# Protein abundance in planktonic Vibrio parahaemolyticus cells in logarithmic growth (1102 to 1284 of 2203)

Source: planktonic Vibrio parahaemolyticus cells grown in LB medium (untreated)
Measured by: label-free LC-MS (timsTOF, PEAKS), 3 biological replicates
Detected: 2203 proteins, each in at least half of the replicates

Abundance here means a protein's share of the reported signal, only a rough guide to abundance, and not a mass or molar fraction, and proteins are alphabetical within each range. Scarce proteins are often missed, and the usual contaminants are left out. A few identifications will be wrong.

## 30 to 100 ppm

| Gene or accession | Accession | Name |
| --- | --- | --- |
| accB | NZ_MQUE01000018.1_prot_WP_005459553.1_14 | acetyl-CoA carboxylase biotin carboxyl carrier protein |
| astD | NZ_MQUE01000018.1_prot_WP_005480036.1_15 | succinylglutamate-semialdehyde dehydrogenase |
| bamE | NZ_MQUE01000023.1_prot_WP_029805379.1_29 | outer membrane protein assembly factor BamE |
| cadB | NZ_MQUE01000026.1_prot_WP_005383654.1_31 | cadaverine/lysine antiporter |
| ccoG | NZ_MQUE01000032.1_prot_WP_015297519.1_37 | cytochrome c oxidase accessory protein CcoG |
| cdd | NZ_MQUE01000003.1_prot_WP_021822781.1_32 | cytidine deaminase |
| clpS | NZ_MQUE01000003.1_prot_WP_005456259.1_35 | ATP-dependent Clp protease adapter ClpS |
| cmoA | NZ_MQUE01000003.1_prot_WP_005457217.1_35 | carboxy-S-adenosyl-L-methionine synthase CmoA |
| coaBC | NZ_MQUE01000007.1_prot_WP_020839956.1_44 | bifunctional phosphopantothenoylcysteine decarboxylase/phosphopantothenate--cysteine ligase CoaBC |
| cosR | NZ_MQUE01000024.1_prot_WP_005494763.1_30 | MarR family transcriptional regulator CosR |
| cydC | NZ_MQUE01000003.1_prot_WP_029805561.1_33 | cysteine/glutathione ABC transporter ATP-binding protein/permease CydC |
| cydD | NZ_MQUE01000003.1_prot_WP_005488660.1_33 | cysteine/glutathione ABC transporter permease/ATP-binding protein CydD |
| dapF | NZ_MQUE01000035.1_prot_WP_005459097.1_39 | diaminopimelate epimerase |
| djlA | NZ_MQUE01000014.1_prot_WP_005459635.1_51 | co-chaperone DjlA |
| dnaG | NZ_MQUE01000014.1_prot_WP_020904246.1_54 | DNA primase |
| fadI | NZ_MQUE01000008.1_prot_WP_029804655.1_45 | acetyl-CoA C-acyltransferase FadI |
| fadR | NZ_MQUE01000017.1_prot_WP_005461531.1_13 | fatty acid metabolism transcriptional regulator FadR |
| flgD | NZ_MQUE01000023.1_prot_WP_005462292.1_28 | flagellar hook assembly protein FlgD |
| flgH | NZ_MQUE01000023.1_prot_WP_005462288.1_28 | flagellar basal body L-ring protein FlgH |
| flgJ | NZ_MQUE01000023.1_prot_WP_005454015.1_28 | flagellar assembly peptidoglycan hydrolase FlgJ |
| fliF | NZ_MQUE01000008.1_prot_WP_005457713.1_45 | flagellar M-ring protein FliF |
| fliG | NZ_MQUE01000008.1_prot_WP_005457745.1_45 | flagellar motor switch protein FliG |
| fliH | NZ_MQUE01000008.1_prot_WP_005457705.1_45 | flagellar assembly protein FliH |
| fliM | NZ_MQUE01000008.1_prot_WP_005457756.1_45 | flagellar motor switch protein FliM |
| folC | NZ_MQUE01000008.1_prot_WP_025558284.1_45 | bifunctional tetrahydrofolate synthase/dihydrofolate synthase |
| ftsE | NZ_MQUE01000035.1_prot_WP_005481953.1_39 | cell division ATP-binding protein FtsE |
| glgA | NZ_MQUE01000003.1_prot_WP_021822304.1_35 | glycogen synthase GlgA |
| gppA | NZ_MQUE01000028.1_prot_WP_005480964.1_31 | guanosine-5'-triphosphate 3'-diphosphate diphosphatase |
| greB | NZ_MQUE01000007.1_prot_WP_005458979.1_44 | transcription elongation factor GreB |
| gspC | NZ_MQUE01000007.1_prot_WP_005465330.1_44 | type II secretion system protein GspC |
| gspE | NZ_MQUE01000007.1_prot_WP_005496716.1_44 | type II secretion system ATPase GspE |
| hemA | NZ_MQUE01000023.1_prot_WP_005496164.1_28 | glutamyl-tRNA reductase |
| hisC | NZ_MQUE01000003.1_prot_WP_017448331.1_34 | histidinol-phosphate transaminase |
| hisF | NZ_MQUE01000003.1_prot_WP_020840389.1_34 | imidazole glycerol phosphate synthase subunit HisF |
| hutZ | NZ_MQUE01000020.1_prot_WP_005488117.1_23 | heme utilization protein HutZ |
| ilvA | NZ_MQUE01000032.1_prot_WP_029804261.1_38 | threonine ammonia-lyase biosynthetic |
| ilvE | NZ_MQUE01000032.1_prot_WP_029804260.1_38 | branched-chain-amino-acid transaminase |
| ilvN | NZ_MQUE01000014.1_prot_WP_005459526.1_52 | acetolactate synthase small subunit |
| ispC | NZ_MQUE01000002.1_prot_WP_005456710.1_20 | 1-deoxy-D-xylulose-5-phosphate reductoisomerase |
| ispD | NZ_MQUE01000002.1_prot_WP_005455574.1_17 | 2-C-methyl-D-erythritol 4-phosphate cytidylyltransferase |
| ispE | NZ_MQUE01000023.1_prot_WP_031822869.1_28 | 4-(cytidine 5'-diphospho)-2-C-methyl-D-erythritol kinase |
| ispF | NZ_MQUE01000002.1_prot_WP_005380896.1_17 | 2-C-methyl-D-erythritol 2 4-cyclodiphosphate synthase |
| lapB | NZ_MQUE01000017.1_prot_WP_005457985.1_13 | lipopolysaccharide assembly protein LapB |
| lipB | NZ_MQUE01000023.1_prot_WP_005488805.1_29 | lipoyl(octanoyl) transferase LipB |
| lolA | NZ_MQUE01000003.1_prot_WP_029805927.1_34 | outer membrane lipoprotein chaperone LolA |
| lpxB | NZ_MQUE01000002.1_prot_WP_005456712.1_20 | lipid-A-disaccharide synthase |
| lpxM | NZ_MQUE01000007.1_prot_WP_005466232.1_44 | lauroyl-Kdo(2)-lipid IV(A) myristoyltransferase |
| matP | NZ_MQUE01000001.1_prot_WP_005494981.1_15 | macrodomain Ter protein MatP |
| mazG | NZ_MQUE01000002.1_prot_WP_020841273.1_17 | nucleoside triphosphate pyrophosphohydrolase |
| metF | NZ_MQUE01000004.1_prot_WP_005465139.1_40 | methylenetetrahydrofolate reductase |
| mgtE | NZ_MQUE01000006.1_prot_WP_005468659.1_42 | magnesium transporter |
| minE | NZ_MQUE01000003.1_prot_WP_005458079.1_36 | cell division topological specificity factor MinE |
| mlaF | NZ_MQUE01000006.1_prot_WP_005455119.1_42 | phospholipid ABC transporter ATP-binding protein MlaF |
| mmsB | NZ_MQUE01000020.1_prot_WP_025787751.1_25 | 3-hydroxyisobutyrate dehydrogenase |
| msrB | NZ_MQUE01000017.1_prot_WP_011106032.1_14 | peptide-methionine (R)-S-oxide reductase MsrB |
| murC | NZ_MQUE01000014.1_prot_WP_005497094.1_59 | UDP-N-acetylmuramate--L-alanine ligase |
| murD | NZ_MQUE01000014.1_prot_WP_029803919.1_59 | UDP-N-acetylmuramoyl-L-alanine--D-glutamate ligase |
| murE | NZ_MQUE01000014.1_prot_WP_029803920.1_59 | UDP-N-acetylmuramoyl-L-alanyl-D-glutamate--2 6-diaminopimelate ligase |
| murF | NZ_MQUE01000014.1_prot_WP_025637259.1_59 | UDP-N-acetylmuramoyl-tripeptide--D-alanyl-D-alanine ligase |
| mutT | NZ_MQUE01000014.1_prot_WP_005461225.1_60 | 8-oxo-dGTP diphosphatase MutT |
| mutY | NZ_MQUE01000044.1_prot_WP_029805640.1_41 | A/G-specific adenine glycosylase |
| NZ_MQUE01000001.1_prot_WP_005377584.1_10 | NZ_MQUE01000001.1_prot_WP_005377584.1_10 | DUF2960 domain-containing protein |
| NZ_MQUE01000001.1_prot_WP_005396171.1_11 | NZ_MQUE01000001.1_prot_WP_005396171.1_11 | twin-arginine translocation signal domain-containing protein |
| NZ_MQUE01000001.1_prot_WP_005453913.1_11 | NZ_MQUE01000001.1_prot_WP_005453913.1_11 | ABC-F family ATPase |
| NZ_MQUE01000001.1_prot_WP_005494983.1_15 | NZ_MQUE01000001.1_prot_WP_005494983.1_15 | DUF3634 family protein |
| NZ_MQUE01000001.1_prot_WP_015296735.1_12 | NZ_MQUE01000001.1_prot_WP_015296735.1_12 | formate dehydrogenase subunit gamma |
| NZ_MQUE01000001.1_prot_WP_025508940.1_32 | NZ_MQUE01000001.1_prot_WP_025508940.1_32 | sugar O-acetyltransferase |
| NZ_MQUE01000002.1_prot_WP_005457285.1_17 | NZ_MQUE01000002.1_prot_WP_005457285.1_17 | YecA family protein |
| NZ_MQUE01000002.1_prot_WP_005461274.1_18 | NZ_MQUE01000002.1_prot_WP_005461274.1_18 | ABC transporter substrate-binding protein |
| NZ_MQUE01000002.1_prot_WP_005481076.1_20 | NZ_MQUE01000002.1_prot_WP_005481076.1_20 | class II glutamine amidotransferase |
| NZ_MQUE01000002.1_prot_WP_005481241.1_17 | NZ_MQUE01000002.1_prot_WP_005481241.1_17 | sigma-E factor negative regulatory protein |
| NZ_MQUE01000002.1_prot_WP_029804973.1_17 | NZ_MQUE01000002.1_prot_WP_029804973.1_17 | protein-L-isoaspartate(D-aspartate) O-methyltransferase |
| NZ_MQUE01000003.1_prot_WP_005478918.1_33 | NZ_MQUE01000003.1_prot_WP_005478918.1_33 | response regulator transcription factor |
| NZ_MQUE01000003.1_prot_WP_005481863.1_35 | NZ_MQUE01000003.1_prot_WP_005481863.1_35 | YeaH/YhbH family protein |
| NZ_MQUE01000003.1_prot_WP_005495518.1_33 | NZ_MQUE01000003.1_prot_WP_005495518.1_33 | sporulation protein |
| NZ_MQUE01000003.1_prot_WP_005495957.1_36 | NZ_MQUE01000003.1_prot_WP_005495957.1_36 | Tim44 domain-containing protein |
| NZ_MQUE01000003.1_prot_WP_015296392.1_37 | NZ_MQUE01000003.1_prot_WP_015296392.1_37 | alpha/beta fold hydrolase |
| NZ_MQUE01000003.1_prot_WP_021452981.1_36 | NZ_MQUE01000003.1_prot_WP_021452981.1_36 | beta-ketoacyl-ACP synthase |
| NZ_MQUE01000003.1_prot_WP_021454305.1_36 | NZ_MQUE01000003.1_prot_WP_021454305.1_36 | DEAD/DEAH box helicase |
| NZ_MQUE01000003.1_prot_WP_029804345.1_32 | NZ_MQUE01000003.1_prot_WP_029804345.1_32 | HD-GYP domain-containing protein |
| NZ_MQUE01000003.1_prot_WP_029804703.1_32 | NZ_MQUE01000003.1_prot_WP_029804703.1_32 | M3 family oligoendopeptidase |
| NZ_MQUE01000003.1_prot_WP_029804931.1_32 | NZ_MQUE01000003.1_prot_WP_029804931.1_32 | fumarylacetoacetate hydrolase family protein |
| NZ_MQUE01000004.1_prot_WP_025532850.1_40 | NZ_MQUE01000004.1_prot_WP_025532850.1_40 | AAA family ATPase |
| NZ_MQUE01000006.1_prot_WP_029804051.1_42 | NZ_MQUE01000006.1_prot_WP_029804051.1_42 | MSHA biogenesis protein MshI |
| NZ_MQUE01000007.1_prot_WP_005456843.1_43 | NZ_MQUE01000007.1_prot_WP_005456843.1_43 | DUF2489 domain-containing protein |
| NZ_MQUE01000007.1_prot_WP_005466482.1_43 | NZ_MQUE01000007.1_prot_WP_005466482.1_43 | PA2169 family four-helix-bundle protein |
| NZ_MQUE01000007.1_prot_WP_021822329.1_43 | NZ_MQUE01000007.1_prot_WP_021822329.1_43 | HAD family hydrolase |
| NZ_MQUE01000008.1_prot_WP_005457698.1_45 | NZ_MQUE01000008.1_prot_WP_005457698.1_45 | MinD/ParA family protein |
| NZ_MQUE01000008.1_prot_WP_029803906.1_45 | NZ_MQUE01000008.1_prot_WP_029803906.1_45 | sigma-54 dependent transcriptional regulator |
| NZ_MQUE01000014.1_prot_WP_005461077.1_66 | NZ_MQUE01000014.1_prot_WP_005461077.1_66 | metalloregulator ArsR/SmtB family transcription factor |
| NZ_MQUE01000014.1_prot_WP_005484031.1_42 | NZ_MQUE01000014.1_prot_WP_005484031.1_42 | transcriptional regulator |
| NZ_MQUE01000014.1_prot_WP_005496920.1_42 | NZ_MQUE01000014.1_prot_WP_005496920.1_42 | 5-carboxymethyl-2-hydroxymuconate isomerase |
| NZ_MQUE01000014.1_prot_WP_017449016.1_48 | NZ_MQUE01000014.1_prot_WP_017449016.1_48 | YtfJ family protein |
| NZ_MQUE01000014.1_prot_WP_025516586.1_65 | NZ_MQUE01000014.1_prot_WP_025516586.1_65 | NADP(H)-dependent aldo-keto reductase |
| NZ_MQUE01000014.1_prot_WP_029805316.1_55 | NZ_MQUE01000014.1_prot_WP_029805316.1_55 | alpha/beta hydrolase |
| NZ_MQUE01000014.1_prot_WP_029805358.1_67 | NZ_MQUE01000014.1_prot_WP_029805358.1_67 | anhydro-N-acetylmuramic acid kinase |
| NZ_MQUE01000015.1_prot_WP_005455283.1_79 | NZ_MQUE01000015.1_prot_WP_005455283.1_79 | DUF3319 domain-containing protein |
| NZ_MQUE01000015.1_prot_WP_005460944.1_81 | NZ_MQUE01000015.1_prot_WP_005460944.1_81 | hypothetical protein |
| NZ_MQUE01000015.1_prot_WP_025589686.1_72 | NZ_MQUE01000015.1_prot_WP_025589686.1_72 | porin family protein |
| NZ_MQUE01000015.1_prot_WP_029804889.1_74 | NZ_MQUE01000015.1_prot_WP_029804889.1_74 | formate--tetrahydrofolate ligase |
| NZ_MQUE01000015.1_prot_WP_029804961.1_77 | NZ_MQUE01000015.1_prot_WP_029804961.1_77 | ABC-ATPase domain-containing protein |
| NZ_MQUE01000015.1_prot_WP_029806098.1_81 | NZ_MQUE01000015.1_prot_WP_029806098.1_81 | cobyric acid synthase |
| NZ_MQUE01000015.1_prot_WP_029845791.1_74 | NZ_MQUE01000015.1_prot_WP_029845791.1_74 | methyl-accepting chemotaxis protein |
| NZ_MQUE01000016.1_prot_WP_005458360.1_10 | NZ_MQUE01000016.1_prot_WP_005458360.1_10 | copper chaperone PCu(A)C |
| NZ_MQUE01000016.1_prot_WP_005460652.1_10 | NZ_MQUE01000016.1_prot_WP_005460652.1_10 | arabinose ABC transporter substrate-binding protein |
| NZ_MQUE01000016.1_prot_WP_005462944.1_87 | NZ_MQUE01000016.1_prot_WP_005462944.1_87 | L D-transpeptidase family protein |
| NZ_MQUE01000016.1_prot_WP_005466432.1_11 | NZ_MQUE01000016.1_prot_WP_005466432.1_11 | RNA-binding protein |
| NZ_MQUE01000016.1_prot_WP_005478401.1_88 | NZ_MQUE01000016.1_prot_WP_005478401.1_88 | HlyD family secretion protein |
| NZ_MQUE01000016.1_prot_WP_025634365.1_11 | NZ_MQUE01000016.1_prot_WP_025634365.1_11 | Cof-type HAD-IIB family hydrolase |
| NZ_MQUE01000016.1_prot_WP_029804291.1_10 | NZ_MQUE01000016.1_prot_WP_029804291.1_10 | DUF3297 family protein |
| NZ_MQUE01000017.1_prot_WP_005479510.1_14 | NZ_MQUE01000017.1_prot_WP_005479510.1_14 | mechanosensitive ion channel |
| NZ_MQUE01000017.1_prot_WP_005494500.1_13 | NZ_MQUE01000017.1_prot_WP_005494500.1_13 | YvcK family protein |
| NZ_MQUE01000017.1_prot_WP_015296982.1_12 | NZ_MQUE01000017.1_prot_WP_015296982.1_12 | GspS/AspS pilotin family protein |
| NZ_MQUE01000017.1_prot_WP_025591509.1_12 | NZ_MQUE01000017.1_prot_WP_025591509.1_12 | ABC transporter ATP-binding protein |
| NZ_MQUE01000017.1_prot_WP_029862075.1_13 | NZ_MQUE01000017.1_prot_WP_029862075.1_13 | sigma-54 dependent transcriptional regulator |
| NZ_MQUE01000018.1_prot_WP_005438378.1_15 | NZ_MQUE01000018.1_prot_WP_005438378.1_15 | transcriptional regulator |
| NZ_MQUE01000018.1_prot_WP_005457036.1_14 | NZ_MQUE01000018.1_prot_WP_005457036.1_14 | hypothetical protein |
| NZ_MQUE01000018.1_prot_WP_029846753.1_15 | NZ_MQUE01000018.1_prot_WP_029846753.1_15 | N-acetylmuramoyl-L-alanine amidase |
| NZ_MQUE01000019.1_prot_WP_005477286.1_16 | NZ_MQUE01000019.1_prot_WP_005477286.1_16 | thiol:disulfide interchange protein DsbA/DsbL |
| NZ_MQUE01000019.1_prot_WP_005485085.1_17 | NZ_MQUE01000019.1_prot_WP_005485085.1_17 | response regulator |
| NZ_MQUE01000019.1_prot_WP_011106441.1_17 | NZ_MQUE01000019.1_prot_WP_011106441.1_17 | acetyl-CoA C-acetyltransferase |
| NZ_MQUE01000019.1_prot_WP_020838070.1_16 | NZ_MQUE01000019.1_prot_WP_020838070.1_16 | cytosine deaminase |
| NZ_MQUE01000020.1_prot_WP_005395194.1_26 | NZ_MQUE01000020.1_prot_WP_005395194.1_26 | DUF2999 family protein |
| NZ_MQUE01000020.1_prot_WP_005479888.1_22 | NZ_MQUE01000020.1_prot_WP_005479888.1_22 | NifB/NifX family molybdenum-iron cluster-binding protein |
| NZ_MQUE01000020.1_prot_WP_005479978.1_21 | NZ_MQUE01000020.1_prot_WP_005479978.1_21 | GGDEF domain-containing protein |
| NZ_MQUE01000020.1_prot_WP_005482688.1_24 | NZ_MQUE01000020.1_prot_WP_005482688.1_24 | hypothetical protein |
| NZ_MQUE01000020.1_prot_WP_025580229.1_23 | NZ_MQUE01000020.1_prot_WP_025580229.1_23 | M14 family metallocarboxypeptidase |
| NZ_MQUE01000020.1_prot_WP_029798432.1_20 | NZ_MQUE01000020.1_prot_WP_029798432.1_20 | DUF3450 domain-containing protein |
| NZ_MQUE01000020.1_prot_WP_029805882.1_21 | NZ_MQUE01000020.1_prot_WP_029805882.1_21 | hypothetical protein |
| NZ_MQUE01000020.1_prot_WP_029806353.1_26 | NZ_MQUE01000020.1_prot_WP_029806353.1_26 | hypothetical protein |
| NZ_MQUE01000022.1_prot_WP_025506934.1_26 | NZ_MQUE01000022.1_prot_WP_025506934.1_26 | LysR family transcriptional regulator |
| NZ_MQUE01000022.1_prot_WP_029803502.1_28 | NZ_MQUE01000022.1_prot_WP_029803502.1_28 | electron transfer flavoprotein subunit beta/FixA family protein |
| NZ_MQUE01000022.1_prot_WP_029804560.1_27 | NZ_MQUE01000022.1_prot_WP_029804560.1_27 | SMC family ATPase |
| NZ_MQUE01000022.1_prot_WP_029805849.1_28 | NZ_MQUE01000022.1_prot_WP_029805849.1_28 | response regulator |
| NZ_MQUE01000023.1_prot_WP_005496141.1_28 | NZ_MQUE01000023.1_prot_WP_005496141.1_28 | flagellar assembly protein FlgT |
| NZ_MQUE01000023.1_prot_WP_017448766.1_28 | NZ_MQUE01000023.1_prot_WP_017448766.1_28 | protein-glutamate O-methyltransferase |
| NZ_MQUE01000023.1_prot_WP_020904175.1_30 | NZ_MQUE01000023.1_prot_WP_020904175.1_30 | amidohydrolase |
| NZ_MQUE01000023.1_prot_WP_029806199.1_28 | NZ_MQUE01000023.1_prot_WP_029806199.1_28 | DUF411 domain-containing protein |
| NZ_MQUE01000023.1_prot_WP_029846757.1_28 | NZ_MQUE01000023.1_prot_WP_029846757.1_28 | TraB/GumN family protein |
| NZ_MQUE01000024.1_prot_3068 | NZ_MQUE01000024.1_prot_3068 | DNA gyrase subunit A |
| NZ_MQUE01000024.1_prot_WP_005458833.1_31 | NZ_MQUE01000024.1_prot_WP_005458833.1_31 | DUF2947 domain-containing protein |
| NZ_MQUE01000032.1_prot_WP_029804727.1_37 | NZ_MQUE01000032.1_prot_WP_029804727.1_37 | DUF3157 family protein |
| NZ_MQUE01000042.1_prot_WP_017447009.1_40 | NZ_MQUE01000042.1_prot_WP_017447009.1_40 | TldD/PmbA family protein |
| NZ_MQUE01000042.1_prot_WP_029846737.1_40 | NZ_MQUE01000042.1_prot_WP_029846737.1_40 | TldD/PmbA family protein |
| oxyR | NZ_MQUE01000004.1_prot_WP_005465160.1_40 | DNA-binding transcriptional regulator OxyR |
| phoB | NZ_MQUE01000023.1_prot_WP_005460184.1_30 | phosphate regulon transcriptional regulator PhoB |
| plsX | NZ_MQUE01000017.1_prot_WP_005490633.1_13 | phosphate acyltransferase PlsX |
| ppk1 | NZ_MQUE01000023.1_prot_WP_005460183.1_30 | polyphosphate kinase 1 |
| pspF | NZ_MQUE01000003.1_prot_WP_005495684.1_34 | phage shock protein operon transcriptional activator |
| pth | NZ_MQUE01000023.1_prot_WP_005496173.1_28 | aminoacyl-tRNA hydrolase |
| purN | NZ_MQUE01000002.1_prot_WP_005494306.1_20 | phosphoribosylglycinamide formyltransferase |
| recR | NZ_MQUE01000017.1_prot_WP_005460088.1_14 | recombination mediator RecR |
| rfbA | NZ_MQUE01000007.1_prot_WP_020839965.1_44 | glucose-1-phosphate thymidylyltransferase RfbA |
| rlmM | NZ_MQUE01000023.1_prot_WP_015296337.1_29 | 23S rRNA (cytidine(2498)-2'-O)-methyltransferase RlmM |
| rluB | NZ_MQUE01000017.1_prot_WP_005465081.1_12 | 23S rRNA pseudouridine(2605) synthase RluB |
| rluF | NZ_MQUE01000023.1_prot_WP_021822595.1_28 | 23S rRNA pseudouridine(2604) synthase RluF |
| rnd | NZ_MQUE01000003.1_prot_WP_021447616.1_36 | ribonuclease D |
| rodZ | NZ_MQUE01000023.1_prot_WP_029806623.1_30 | cytoskeleton protein RodZ |
| rplW | NZ_MQUE01000014.1_prot_WP_004398471.1_43 | 50S ribosomal protein L23 |
| rseP | NZ_MQUE01000002.1_prot_WP_005456697.1_20 | sigma E protease regulator RseP |
| rsmC | NZ_MQUE01000002.1_prot_WP_029805011.1_18 | 16S rRNA (guanine(1207)-N(2))-methyltransferase RsmC |
| sapA | NZ_MQUE01000003.1_prot_WP_029804849.1_34 | peptide ABC transporter substrate-binding protein SapA |
| sbcB | NZ_MQUE01000003.1_prot_WP_025605651.1_32 | exodeoxyribonuclease I |
| secY | NZ_MQUE01000014.1_prot_WP_005481401.1_45 | preprotein translocase subunit SecY |
| sfsA | NZ_MQUE01000002.1_prot_WP_029804784.1_18 | DNA/RNA nuclease SfsA |
| slmA | NZ_MQUE01000007.1_prot_WP_005478760.1_44 | nucleoid occlusion factor SlmA |
| sppA | NZ_MQUE01000017.1_prot_WP_005461788.1_14 | signal peptide peptidase SppA |
| sstT | NZ_MQUE01000016.1_prot_WP_005458382.1_10 | serine/threonine transporter SstT |
| tcdA | NZ_MQUE01000002.1_prot_WP_029806242.1_19 | tRNA cyclic N6-threonylcarbamoyladenosine(37) synthase TcdA |
| thiB | NZ_MQUE01000014.1_prot_WP_017449020.1_49 | thiamine ABC transporter substrate binding subunit |
| thrB | NZ_MQUE01000014.1_prot_WP_005479586.1_63 | homoserine kinase |
| torC | NZ_MQUE01000003.1_prot_WP_005462368.1_34 | pentaheme c-type cytochrome TorC |
| trmA | NZ_MQUE01000035.1_prot_WP_021822424.1_39 | tRNA (uridine(54)-C5)-methyltransferase TrmA |
| trmJ | NZ_MQUE01000023.1_prot_WP_005460175.1_30 | tRNA (cytosine(32)/uridine(32)-2'-O)-methyltransferase TrmJ |
| trmY | NZ_MQUE01000042.1_prot_WP_029806939.1_40 | tRNA (pseudouridine(54)-N(1))-methyltransferase TrmY |
| vmeB | NZ_MQUE01000003.1_prot_WP_005477950.1_34 | multidrug efflux RND transporter permease subunit VmeB |
| vmeY | NZ_MQUE01000019.1_prot_WP_005485167.1_17 | multidrug efflux RND transporter periplasmic adaptor subunit VmeY |
| waaF | NZ_MQUE01000007.1_prot_WP_029804591.1_44 | lipopolysaccharide heptosyltransferase II |
| yceD | NZ_MQUE01000017.1_prot_WP_029805597.1_13 | 23S rRNA accumulation protein YceD |
| yciH | NZ_MQUE01000015.1_prot_WP_005455336.1_79 | stress response translation initiation inhibitor YciH |
| ygjK | NZ_MQUE01000042.1_prot_WP_021450375.1_41 | alpha-glucosidase |
| yhbY | NZ_MQUE01000002.1_prot_WP_005380066.1_18 | ribosome assembly RNA-binding protein YhbY |
| yjjG | NZ_MQUE01000020.1_prot_WP_005374109.1_21 | pyrimidine 5'-nucleotidase |